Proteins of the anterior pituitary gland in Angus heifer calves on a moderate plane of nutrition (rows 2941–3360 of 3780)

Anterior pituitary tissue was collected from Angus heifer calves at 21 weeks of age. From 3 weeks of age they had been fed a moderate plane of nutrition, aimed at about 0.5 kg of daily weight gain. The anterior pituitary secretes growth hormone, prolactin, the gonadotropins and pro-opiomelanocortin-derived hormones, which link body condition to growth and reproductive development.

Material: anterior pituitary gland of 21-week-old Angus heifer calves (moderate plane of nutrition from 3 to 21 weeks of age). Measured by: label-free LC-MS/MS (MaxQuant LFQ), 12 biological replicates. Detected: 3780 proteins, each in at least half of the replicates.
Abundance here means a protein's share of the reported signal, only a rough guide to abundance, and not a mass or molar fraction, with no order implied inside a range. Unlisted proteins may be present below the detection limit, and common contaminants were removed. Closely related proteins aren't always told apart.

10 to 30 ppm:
- ABCB7 Uncharacterized protein [E1BPL3]
- ABCD3 ABCD3 protein [A7Z038]
- ABHD6 Monoacylglycerol lipase ABHD6 [Q1LZ86]
- ACADL Uncharacterized protein [F1MN00]
- ADSS1 Adenylosuccinate synthetase isozyme 1 [A5PJR4]
- AFM Afamin [G3MYZ3]
- AGAP3 Uncharacterized protein [E1BB02]
- AHCTF1 Uncharacterized protein [F1MNL8]
- AIDA Uncharacterized protein [E1BG08]
- AKT2 Uncharacterized protein [E1B9D1]
- AKTIP Uncharacterized protein [F1N2R0]
- ALG2 ALG2 protein [A4FUG6]
- ANKMY2 Ankyrin repeat and MYND domain-containing protein 2 [Q0VCS9]
- ANKS1A Uncharacterized protein [F1MHL2]
- AP1S1 AP-1 complex subunit sigma-1A [Q1JQ98]
- APOC3 Apolipoprotein C-III [P19035]
- AQR Uncharacterized protein [F1MUW2]
- ARHGEF16 Uncharacterized protein [F1MFR9]
- ARL15 ADP-ribosylation factor-like protein 15 [Q5EA19]
- ASPSCR1 Tether containing UBX domain for GLUT4 [F1MTZ8]
- ATG4B Cysteine protease ATG4B [Q6PZ03]
- ATG7 Uncharacterized protein [E1BNN7]
- ATL2 Uncharacterized protein [E1BE28]
- ATP1B2 Sodium/potassium-transporting ATPase subunit beta-2 [Q28030]
- ATP2B3 Calcium-transporting ATPase [F1MS16]
- ATXN2 Uncharacterized protein [E1BE88]
- B3GLCT Uncharacterized protein [F1MKA0]
- BAG1 BCL2-associated athanogene [Q148J7]
- BAG5 BAG family molecular chaperone regulator 5 [Q2TA08]
- BCAP29 B-cell receptor-associated protein 29 [Q32KL9]
- BCCIP BRCA2 and CDKN1A-interacting protein [Q2NL37]
- BKB3 Anion exchange protein [Q9TUQ0]
- BLOC1S1 Biogenesis of lysosome-related organelles complex 1 subunit 1 [Q2NKW0]
- BORCS6 BLOC-1-related complex subunit 6 [Q3SX20]
- BRCC3 Lys-63-specific deubiquitinase BRCC36 [A5PJP6]
- BRI3BP BRI3BP protein [A5PJF5]
- BSPRY Uncharacterized protein [F1MKU3]
- C2 Complement C2 [Q3SYW2]
- C22H3ORF10 C22H3ORF10 protein [A8YXX8]
- C2CD2L C2CD2L protein [A7Z071]
- CAMLG Calcium signal-modulating cyclophilin ligand [Q32LF9]
- CAPSL Uncharacterized protein [F1MV68]
- CARMIL1 Uncharacterized protein [F1MMJ6]
- CBX3 Uncharacterized protein [F1N1S3]
- CC2D1B Uncharacterized protein [F1N7R5]
- CCDC124 Coiled-coil domain-containing protein 124 [Q2TBV6]
- CCDC25 Coiled-coil domain-containing protein 25 [Q3SZX8]
- CCDC51 Mitochondrial potassium channel [Q5E9Q3]
- CCZ1 Vacuolar fusion protein CCZ1 homolog [Q0VD30]
- CD109 Uncharacterized protein [F1MPE1]
- CD200 CD200 molecule [Q3ZC60]
- CD34 Uncharacterized protein [F1MN25]
- CDC42BPA Uncharacterized protein [F1MH45]
- CDK11B Uncharacterized protein [F1N5K1]
- CDK9 Cyclin-dependent kinase 9 [Q5EAB2]
- CELF3 CUGBP Elav-like family member 3 [Q08E07]
- CEP170 Uncharacterized protein [E1BGI2]
- CERT1 Ceramide transfer protein [Q9GKI7]
- CHCHD6 MICOS complex subunit MIC25 [Q32L35]
- CHCHD9 Coiled-coil-helix-coiled-coil-helix domain containing 9 [Q3ZCI0]
- CHMP4A Charged multivesicular body protein 4a [A2VDY3]
- CHN1 CHN1 protein [A7Z037]
- CLIC2 Chloride intracellular channel 2 [A2VE46]
- CLSTN3 Calsyntenin-3 [Q0VCN6]
- CNOT11 Uncharacterized protein [E1BHL0]
- CNOT3 Uncharacterized protein [E1BCS1]
- CNOT7 CCR4-NOT transcription complex subunit 7 [Q3ZC01]
- CNOT9 CCR4-NOT transcription complex subunit 9 [A7MB47]
- COLGALT1 Procollagen galactosyltransferase 1 [A5PK45]
- COMMD8 Uncharacterized protein [F1N7D3]
- CPSF2 Cleavage and polyadenylation specificity factor subunit 2 [Q10568]
- CRBN Protein cereblon [Q0P564]
- CSTF1 Cleavage stimulation factor, 3 pre-RNA, subunit 1, 50kDa [A0JN63]
- CSTF2 Cleavage stimulation factor subunit 2 [Q8HXM1]
- CSTF3 Uncharacterized protein [E1BGY7]
- CXorf38 Uncharacterized protein [G3X6Y2]
- CYP27A1 CYP27A1 protein [A4FV92]
- D2HGDH D-2-hydroxyglutarate dehydrogenase, mitochondrial [Q1JPD3]
- DAP3 Small ribosomal subunit protein mS29 [P82922]
- DCAF8 Uncharacterized protein [F1N3H0]
- DCUN1D1 DCN1-like protein [F1MDM6]
- DDX41 DDX41 protein [A3KN07]
- DDX50 Uncharacterized protein [F1MMK3]
- DHODH Dihydroorotate dehydrogenase (quinone), mitochondrial [Q5E9W3]
- DHX16 Uncharacterized protein [E1BF68]
- DIP2B Uncharacterized protein [F1MLE1]
- DIS3 Uncharacterized protein [F1N1R4]
- DMD DMD protein [A8WFL6]
- DNAL1 Dynein axonemal light chain 1 [Q2KID4]
- DNM3 Dynamin-3 [E1BA62]
- DR1 Down-regulator of transcription 1, TBP-binding (Negative cofactor 2) [Q2KJ19]
- DRG1 Developmentally-regulated GTP-binding protein 1 [Q3MHP5]
- DYNC1I1 Cytoplasmic dynein 1 intermediate chain 1 [Q29RQ3]
- DYNC2H1 Cytoplasmic dynein 2 heavy chain 1 [E1BAY6]
- EARS2 Uncharacterized protein [G3N260]
- EIF2B1 Translation initiation factor eIF2B subunit alpha [Q0IIF2]
- EIF4G3 Uncharacterized protein [G3N2H3]
- EMC3 ER membrane protein complex subunit 3 [Q3ZCB8]
- EMC4 ER membrane protein complex subunit 4 [Q3T0K8]
- ERBIN Uncharacterized protein [E1BKT3]
- EXOC5 Uncharacterized protein [F1MC71]
- EXOSC10 Uncharacterized protein [E1BMZ5]
- F11R Junctional adhesion molecule A [Q9XT56]
- F1MBF1 Uncharacterized protein
- F1MVK1 Uncharacterized protein
- FAH Fumarylacetoacetase [A5PKH3]
- FAM122B Uncharacterized protein [G3X7J0]
- FAM151B FAM151B protein [A5PKK0]
- FAM20B Uncharacterized protein [E1BAP5]
- FAM46A polynucleotide adenylyltransferase [E1B8X5]
- FBLIM1 Filamin-binding LIM protein 1 [Q1JQB5]
- FBLN2 Uncharacterized protein [E1BEB4]
- FIBP Fibroblast growth factor (Acidic) intracellular binding protein [Q2YDE0]
- FIP1L1 Uncharacterized protein [E1BKM0]
- FKBP10 Peptidyl-prolyl cis-trans isomerase FKBP10 [Q2HJ89]
- FLYWCH2 Uncharacterized protein [E1BBK3]
- FMOD Fibromodulin [P13605]
- FNTB Protein farnesyltransferase subunit beta [P49355]
- FOXK1 Uncharacterized protein [F1MP14]
- FREM1 Uncharacterized protein [E1BN52]
- FSD1L Uncharacterized protein [F1MAU6]
- FSTL5 Follistatin-related protein 5 [G3N1L7]
- FYTTD1 UAP56-interacting factor [Q17QU6]
- GABPA GA binding protein transcription factor, alpha subunit 60kDa [Q0VC98]
- GAK Uncharacterized protein [F1MIB2]
- GATAD2B Uncharacterized protein [E1BDU9]
- GATD1 Glutamine amidotransferase-like class 1 domain-containing protein 1 [Q29RZ1]
- GFM1 Elongation factor G, mitochondrial [E1BEJ3]
- GFRA3 GFRA3 protein [A4IFA9]
- GIPC2 PDZ domain-containing protein GIPC2 [Q1JQD4]
- GLA Uncharacterized protein [E1B725]
- GNAZ Uncharacterized protein [G3N0K2]
- GNB4 GNB4 protein [A5PKD6]
- GTF2B Transcription initiation factor IIB [Q2KIN8]
- GTF2F1 General transcription factor IIF subunit 1 [Q5EA53]
- GTF2F2 General transcription factor IIF subunit 2 [Q2T9L9]
- GYS1 Glycogen [starch] synthase, muscle [A7MB78]
- HBS1L HBS1-like protein [Q2KHZ2]
- HCLS1 Hematopoietic cell-specific Lyn substrate 1 [Q3SYW3]
- HDDC3 Uncharacterized protein [F1MR07]
- HINT3 Adenosine 5'-monophosphoramidase HINT3 [Q2YDJ4]
- HMG20A High-mobility group 20A [Q0VCL5]
- HOOK1 Uncharacterized protein [E1BAT1]
- IDE Insulin-degrading enzyme [Q24K02]
- IDI1 Isopentenyl-diphosphate Delta-isomerase 1 [Q1LZ95]
- IFT122 Uncharacterized protein [F1MG59]
- IFT27 Intraflagellar transport protein 27 homolog [Q0VCN3]
- IGL@ Immunoglobulin light chain, lambda gene cluster [Q1RMN8]
- IMPDH1 Inosine-5'-monophosphate dehydrogenase 1 [A0JNA3]
- INTS3 Uncharacterized protein [E1BN70]
- IPO8 Uncharacterized protein [E1B8Q9]
- ITGB5 Integrin beta-5 [P80747]
- ITGB6 Integrin beta-6 [Q8SQB8]
- JPT1 Jupiter microtubule associated homolog 1 [Q3T0T5]
- KDSR 3-ketodihydrosphingosine reductase [Q2KIJ5]
- KIAA0513 Uncharacterized protein [E1BGF1]
- KIAA1468 RAB11 binding and LisH domain, coiled-coil and HEAT repeat containing [E1BM42]
- KIAA1671 Uncharacterized protein [E1BC55]
- KIFAP3 Kinesin-associated protein 3 [Q3MHI2]
- KLRAQ1 KLRAQ1 protein [A5D7H6]
- KPNA1 Importin subunit alpha-5 [A2VE08]
- LACTB2 Endoribonuclease LACTB2 [Q1LZ83]
- LARP4B Uncharacterized protein [F1MHX7]
- LARS2 Uncharacterized protein [E1B768]
- LEMD3 Uncharacterized protein [E1BIJ4]
- LMO7 LMO7 protein [A8E4L8]
- LOC100336669 Guanylate binding protein family member 6 [F1N1I1]
- LOC509283 E3 ubiquitin-protein ligase RNF213 [E1BHN4]
- LOC516108 CG2446-like [F1MEN1]
- LPCAT1 Uncharacterized protein [F1MTK4]
- LPCAT2 Uncharacterized protein [E1B770]
- LSM14B LSM family member 14B [E1BEY9]
- MAD1L1 MAD1L1 protein [A7MB59]
- MAPDA N6-Methyl-AMP deaminase [Q0VC13]
- MAPKAPK2 Uncharacterized protein [F1MCX5]
- MARK2 Non-specific serine/threonine protein kinase [A6QNL2]
- MAVS Uncharacterized protein [F1MU42]
- MBD2 Uncharacterized protein [G5E683]
- MBLAC1 Metallo-beta-lactamase domain-containing protein 1 [Q2HJB0]
- MBOAT2 Uncharacterized protein [F1MH02]
- MFAP1 Microfibrillar-associated protein 1 [Q5EA98]
- MGAT1 MGAT1 protein [Q5E9I4]
- MGC3248 Dynactin 4 [Q58D67]
- MICU1 Calcium uptake protein 1, mitochondrial [Q0IIL1]
- MOBKL3 MOBKL3 protein [A4FUE6]
- MRE11 Uncharacterized protein [E1BIN9]
- MRPL15 Large ribosomal subunit protein uL15m [Q0VC21]
- MRPL21 Large ribosomal subunit protein bL21m [Q2TBS2]
- MRPL4 Large ribosomal subunit protein uL4m [Q32PI6]
- MRPS22 Small ribosomal subunit protein mS22 [P82649]
- MRPS23 Small ribosomal subunit protein mS23 [Q2NL27]
- MRPS35 Small ribosomal subunit protein mS35 [Q2YDF6]
- MTMR6 Uncharacterized protein [E1BJH8]
- MTMR9 Myotubularin-related protein 9 [A7MB43]
- MTX1 Metaxin-1 [Q2TBS1]
- MYG1 MYG1 exonuclease [Q58DG1]
- MYLK Myosin light chain kinase, smooth muscle [Q28824]
- MYST2 Histone acetyltransferase [Q08DP5]
- NAT10 RNA cytidine acetyltransferase [F1MPG7]
- NAT14 Probable N-acetyltransferase 14 [Q3MHZ1]
- NCALD Neurocalcin-delta [P61602]
- NDRG1 Protein NDRG1 [Q3SYX0]
- NDUFB6 NADH dehydrogenase [ubiquinone] 1 beta subcomplex subunit 6 [Q02367]
- NEK7 Uncharacterized protein [E1BDZ2]
- NELFA Uncharacterized protein [F1MW50]
- NFKB1 Uncharacterized protein [F1MKW9]
- NOP10 NOP10 ribonucleoprotein homolog (Yeast) [Q3ZBF2]
- NPTN Uncharacterized protein [F6RM11]
- NR3C1 Uncharacterized protein [F1MN19]
- NUDT3 Diphosphoinositol polyphosphate phosphohydrolase 1 [A2VE79]
- NUP43 NUP43 protein [A3KMW1]
- OCIAD2 OCIA domain-containing protein 2 [Q3SYY7]
- OPLAH 5-oxoprolinase [Q75WB5]
- OSCP1 Protein OSCP1 [Q29S00]
- PAF1 RNA polymerase II-associated factor 1 homolog [Q2KJ14]
- PCBP3 Poly(RC) binding protein 3 [Q17QV0]
- PDE12 2',5'-phosphodiesterase 12 [Q08DF7]
- PDZD8 Uncharacterized protein [E1BPC2]
- PELO Protein pelota homolog [Q58DV0]
- PELP1 Uncharacterized protein [E1BDV5]
- PHYH Phytanoyl-CoA dioxygenase, peroxisomal [O18778]
- PIGK GPI-anchor transamidase [Q3MHZ7]
- PIP4K2A Uncharacterized protein [F1MHR4]
- PKN1 Serine/threonine-protein kinase N1 [A1A4I4]
- PKP4 Uncharacterized protein [F1MJ11]
- PNKP Uncharacterized protein [F1N3Q9]
- POLR2G DNA-directed RNA polymerase II subunit RPB7 [Q5E9B8]
- PPAT Amidophosphoribosyltransferase [F1MV22]
- PPP1CC Serine/threonine-protein phosphatase PP1-gamma catalytic subunit [P61287]
- PPP2R5A Protein phosphatase 2, regulatory subunit B, alpha isoform [A2VDZ0]
- PRKAB1 5'-AMP-activated protein kinase subunit beta-1 [Q5BIS9]
- PRKCD Protein kinase C delta type [F1MZX0]
- PRPF38B Uncharacterized protein [G3N166]
- PSMB8 Proteasome subunit beta type-8 [Q3T112]
- PSMB9 Proteasome subunit beta type-9 [Q3SZC2]
- PSME3 Uncharacterized protein [E1BM26]
- PSMG1 Proteasome assembly chaperone 1 [Q0P5F2]
- PTCD3 Small ribosomal subunit protein mS39 [Q2KI62]
- PTER N-acetyltaurine hydrolase [A6QLJ8]
- PTGFRN Uncharacterized protein [F1MT41]
- PTS 6-pyruvoyl tetrahydrobiopterin synthase [F1MX94]
- PVRL1 Nectin-1 [F1MQJ3]
- QPRT Nicotinate-nucleotide pyrophosphorylase [carboxylating] [Q3T063]
- QSOX2 Sulfhydryl oxidase [E1BBS6]
- RAB22A Uncharacterized protein [F1MHP4]
- RAB23 Uncharacterized protein [E1BAI0]
- RAB26 Ras-related protein Rab-26 [Q29RR0]
- RAB4A Ras-related protein Rab-4A [Q2TBH7]
- RABL2B RAB, member of RAS oncogene family-like 2B [Q3SZT5]
- RAI14 Uncharacterized protein [F1N0H4]
- RALGAPA1 Uncharacterized protein [E1BP38]
- RAP1GAP RAP1 GTPase activating protein [Q08E64]
- RASAL1 Uncharacterized protein [E1BPM0]
- RBBP5 RBBP5 protein [A4FUE3]
- RBFOX2 RNA binding protein fox-1 homolog 2 [A6QPR6]
- RBM17 RBM17 protein [A7MB77]
- RFX1 Uncharacterized protein [E1BP11]
- RHOC Rho-related GTP-binding protein RhoC [Q1RMJ6]
- RIC8A Chaperone Ric-8A [Q5E9J8]
- RNF20 E3 ubiquitin-protein ligase BRE1A [A2VDP1]
- RNF31 Uncharacterized protein [E1BMK3]
- RSF1 Uncharacterized protein [F1MLK1]
- RWDD1 RWD domain containing 1 [Q3ZC53]
- SCAF8 Uncharacterized protein [F1MYK6]
- SCRN2 Uncharacterized protein [F1N3R0]
- SEC14L2 SEC14-like protein 2 [P58875]
- SEMA3E Uncharacterized protein [F1MYW3]
- SETD3 Histone-lysine N-methyltransferase [F6R2J7]
- SFXN2 Sideroflexin-2 [Q5EA43]
- SH3BP1 Uncharacterized protein [E1BH11]
- SH3GL2 SH3-domain GRB2-like 2 [Q08DX1]
- SHFL Shiftless antiviral inhibitor of ribosomal frameshifting protein homolog [Q32L09]
- SIN3A Uncharacterized protein [F1MTR3]
- SIX1 SIX1 protein [E1BJ27]
- SLC2A13 Uncharacterized protein [E1BML6]
- SLC38A10 Uncharacterized protein [E1BF27]
- SLIRP SRA stem-loop-interacting RNA-binding protein, mitochondrial [Q32P59]
- SMAP1 Uncharacterized protein [F1MU99]
- SRA1 Steroid receptor RNA activator 1 [Q2HJF6]
- SSBP1 Single-stranded DNA-binding protein, mitochondrial [Q32PB0]
- STAM2 Uncharacterized protein [F1N4I2]
- STAT2 Signal transducer and activator of transcription [E1B8Z4]
- STAU1 Uncharacterized protein [F1MH34]
- STX5 Syntaxin-5 [Q08DB5]
- SUPT6H Uncharacterized protein [E1BEB8]
- TACSTD2 Uncharacterized protein [F1MSN2]
- TAMM41 Phosphatidate cytidylyltransferase, mitochondrial [Q32L81]
- TAP1 Uncharacterized protein [A6QPZ6]
- TAP2 Uncharacterized protein [F1MCG5]
- TATDN1 Deoxyribonuclease TATDN1 [Q148G4]
- TBK1 Uncharacterized protein [E1BKP4]
- TBL1XR1 Uncharacterized protein [F1MFJ6]
- TDRKH Uncharacterized protein [F1MUI1]
- TERF2 Uncharacterized protein [F1MMS4]
- TFRC Uncharacterized protein [E1BIG6]
- THEM4 Acyl-coenzyme A thioesterase THEM4 [A1A4L1]
- TIMM13 Uncharacterized protein [F6RJY8]
- TIMP3 Metalloproteinase inhibitor 3 [P79121]
- TM9SF1 Transmembrane 9 superfamily member 1 [A4IFE9]
- TMED5 Transmembrane emp24 domain-containing protein 5 [Q2KJ84]
- TMEM11 Transmembrane protein 11, mitochondrial [A5D7N3]
- TMEM126A Transmembrane protein 126A [Q32L86]
- TMEM201 Transmembrane protein 201 [Q32PF0]
- TMEM87A TMEM87A protein [A4FV22]
- TNS2 Uncharacterized protein [E1BGX7]
- TOMM5 Mitochondrial import receptor subunit TOM5 homolog [A8YXZ8]
- TOR1AIP2 TOR1AIP2 protein [A5PKH0]
- TRAPPC11 Trafficking protein particle complex subunit 11 [A6QLC7]
- TRAPPC5 Trafficking protein particle complex subunit 5 [Q2NL13]
- TRAPPC6B Trafficking protein particle complex subunit 6B [Q32L78]
- TRIP4 Uncharacterized protein [F1N1K2]
- TSPAN13 Tetraspanin-13 [Q3ZBV0]
- TSSC1 EARP and GARP complex-interacting protein 1 [G3N094]
- TTC21B Uncharacterized protein [F6PR93]
- TTC8 Uncharacterized protein [F1N4X0]
- TUBB4A Tubulin beta-4A chain [Q3ZBU7]
- TXNDC15 Uncharacterized protein [F1N393]
- TXNRD2 Thioredoxin reductase 2, mitochondrial [Q9N2I8]
- UBE2O Uncharacterized protein [F1N3I3]
- UBE2V1 Ubiquitin-conjugating enzyme E2 variant 1 [Q3SZ52]
- UBL7 Ubiquitin-like protein 7 [Q2KIS3]
- USP4 Ubiquitin carboxyl-terminal hydrolase 4 [A6QR55]
- VCPIP1 Uncharacterized protein [E1BCH9]
- VPS39 Uncharacterized protein [E1BM41]
- VPS52 Uncharacterized protein [E1BDC9]
- VPS53 Uncharacterized protein [E1BJW7]
- VSNL1 Visinin-like protein 1 [P62763]
- WASF2 Actin-binding protein WASF2 [A2VDK6]
- WASHC3 WASH complex subunit 3 [Q05B58]
- WASL Actin nucleation-promoting factor WASL [Q95107]
- WDR26 WD repeat domain 26 [Q2TBM8]
- WDR47 Uncharacterized protein [E1BP79]
- WDR6 tRNA (34-2'-O)-methyltransferase regulator WDR6 [A7Z052]
- WDR68 WD repeat domain 68 [Q32L87]
- WRNIP1 Uncharacterized protein [F1MGL0]
- XAB2 Uncharacterized protein [F6RY07]
- XDH Xanthine dehydrogenase/oxidase [P80457]
- XPO5 Uncharacterized protein [F1MUF1]
- XRCC4 X-ray repair complementing defective repair in Chinese hamster cells 4 [A2VDW3]
- YEATS4 YEATS domain containing 4 [Q32LE1]
- YIPF6 Protein YIPF6 [A6QLC6]
- ZC3H4 Uncharacterized protein [E1BHZ4]
- ZC3HC1 Zinc finger, C3HC-type containing 1 [Q3SZH2]
- ZDHHC13 Palmitoyltransferase [F1MCX6]
- ZHX2 Uncharacterized protein [F1MTC3]
- ZNF22 Zinc finger protein 22 [Q1LZC0]
- ZNF428 Uncharacterized protein [E1BJ55]
- ZNF512B Uncharacterized protein [E1BP84]

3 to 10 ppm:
- ACBD7 Acyl-CoA-binding domain-containing protein 7 [Q3SZF0]
- ANXA9 Annexin A9 [Q3ZC08]
- ARVCF Uncharacterized protein [E1BPV1]
- ATP11A Phospholipid-transporting ATPase [F1N0J3]
- B3GNT9 UDP-GlcNAc:betaGal beta-1,3-N-acetylglucosaminyltransferase 9 [Q17QZ8]
- BoLA-DQB BoLa class II histocompatibility antigen, DQB*0101 beta chain [Q9TVC8]
- BORCS7 BLOC-1-related complex subunit 7 [Q2KIB7]
- C1orf27 Protein odr-4 homolog [F1N582]
- C5H12orf57 Protein C10 [Q32KM2]
- CDKN2C CDKN2C protein [A7MBB9]
- CHL1 Uncharacterized protein [F1MW33]
- CLPTM1L Lipid scramblase CLPTM1L [A2VE61]
- COCH Cochlin [Q5EA64]
- COLEC12 Collectin-12 [A6QP79]
- COQ9 Ubiquinone biosynthesis protein COQ9, mitochondrial [Q2NL34]
- CPSF3 Cleavage and polyadenylation specificity factor subunit 3 [P79101]
- CROT Peroxisomal carnitine O-octanoyltransferase [O19094]
- DHRS7B Dehydrogenase/reductase SDR family member 7B [Q3T0R4]
- DNAJB2 DnaJ (Hsp40) homolog, subfamily B, member 2 [Q58DD3]
- DOCK10 Uncharacterized protein [E1B7C4]
- EGFR Receptor protein-tyrosine kinase [F1N7F3]
- EHHADH Uncharacterized protein [E1BMH4]
- F6R352 Uncharacterized protein
- FAM96B Cytosolic iron-sulfur assembly component 2B [E1BC22]
- FERMT3 Fermitin family homolog 3 [Q32LP0]
- FHIP2A FHF complex subunit HOOK interacting protein 2A [A0JNG7]
- G3MXG6 Ig-like domain-containing protein
- GUCY1A1 Guanylate cyclase soluble subunit alpha-1 [P19687]
- HACE1 E3 ubiquitin-protein ligase HACE1 [F1N6G5]
- IBA57 Uncharacterized protein [E1BC94]
- IQSEC3 Uncharacterized protein [G5E5L9]
- ISCA1 Iron-sulfur cluster assembly 1 homolog, mitochondrial [Q3SZG8]
- ITCH E3 ubiquitin-protein ligase [F1MGQ5]
- KBTBD10 KBTBD10 protein [A4FV78]
- KBTBD11 Uncharacterized protein [E1BF13]
- LIMCH1 Uncharacterized protein [E1BC91]
- LSP1 Lymphocyte-specific protein 1 [Q0P5E0]
- MEF2C/MEF2A Myocyte-specific enhancer factor 2C [Q2KIA0]
- MRPL39 Mitochondrial ribosomal protein L39 [Q05B74]
- MRPL41 MRPL41 protein [A5PJ71]
- MRPL46 Large ribosomal subunit protein mL46 [Q3SZ22]
- MRPS17 Small ribosomal subunit protein uS17m [P82916]
- NECAP2 Adaptin ear-binding coat-associated protein 2 [Q5E9Q4]
- NOVA2 Uncharacterized protein [F1MS84]
- NUDCD1 Uncharacterized protein [E1BLF7]
- NUP188 Uncharacterized protein [F1N6B6]
- PDZD11 PDZ domain-containing protein 11 [Q32LE7]
- PGAP1 Uncharacterized protein [E1BNQ0]
- PON1 Paraoxonase 1 [Q2KIW1]
- PRRC2C Uncharacterized protein [G3X6B3]
- Q1LZE8 UPF0415 protein C7orf25 homolog
- QRICH1 Transcriptional regulator QRICH1 [Q0P5J0]
- RAB4B Ras-related protein Rab-4 [F1MCK4]
- RAB6B Ras-related protein Rab-6B [A6QR46]
- RABEP1 Uncharacterized protein [F1MQH8]
- RAP2B RAP2B protein [A4IFU2]
- RBM26 Uncharacterized protein [F1MYG6]
- RINT1 RAD50 interactor 1 [Q08DT8]
- RP2 RP2 protein [A7Z024]
- SERPINI2 SERPINI2 protein [A6QPW6]
- SSBP2 Single-stranded DNA binding protein 2 [Q3MHW3]
- STARD10 Uncharacterized protein [F1MXU5]
- STK39 Serine threonine kinase 39 (STE20/SPS1 homolog, yeast) [Q32LA8]
- STX2 Uncharacterized protein [F1MNQ8]
- STX6 STX6 protein [A2VE18]
- TCEAL4 Uncharacterized protein [F1MYN9]
- TMEM231 Transmembrane protein 231 [A7MB75]
- TRAPPC8 Trafficking protein particle complex subunit 8 [F1MLG3]
- TRIM3 TRIM3 protein [A7MB36]
- TRIOBP TRIO and F-actin binding protein [Q2KHZ0]
- TXLNA Uncharacterized protein [E1BGS4]
- VPS51 Vacuolar protein sorting-associated protein 51 homolog [A6QQ47]